Sus scrofa IPO11 Importin 11 [A0A5G2QSF9]

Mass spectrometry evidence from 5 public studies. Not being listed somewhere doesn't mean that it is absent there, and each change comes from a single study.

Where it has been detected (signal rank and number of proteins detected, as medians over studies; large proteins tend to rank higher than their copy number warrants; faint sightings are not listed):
pancreatic ductal organoids [#3500 of 8300 (1 study)]
endometrium [#2800 of 5100 (1 study)]
liver [#3700 of 5600 (1 study)]
pancreas [#4200 of 6000 (1 study)]
anterior pituitary cells [#4400 of 6400 (1 study)]